CHI4A (Chalcone-flavonone isomerase family protein) in Glycine max

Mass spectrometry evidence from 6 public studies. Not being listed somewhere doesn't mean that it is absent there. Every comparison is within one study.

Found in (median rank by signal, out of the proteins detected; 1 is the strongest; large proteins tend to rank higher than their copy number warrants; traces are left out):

- seed — rank 220 of 3500 (1 study)
- root — rank 550 of 5500 (1 study)
- alternative protein food — rank 640 of 4300 (1 study)
- leaf — rank 800 of 4500 (2 studies, 580 to 1000)
- radicle — rank 1400 of 3100 (1 study)